# SDHD – Succinate dehydrogenase complex subunit D, Equus caballus

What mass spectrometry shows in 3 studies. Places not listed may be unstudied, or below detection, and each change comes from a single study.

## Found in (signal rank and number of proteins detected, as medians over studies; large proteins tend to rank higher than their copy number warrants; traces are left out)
• left ventricle: no. 410 of 2700 (1 study)
• right atrium: no. 730 of 3000 (1 study)
• left atrium: no. 1100 of 2800 (2 studies, 720 to 1600)
• superficial digital flexor tendon: no. 2300 of 4600 (1 study)
• deep digital flexor tendon: no. 2200 of 3900 (1 study)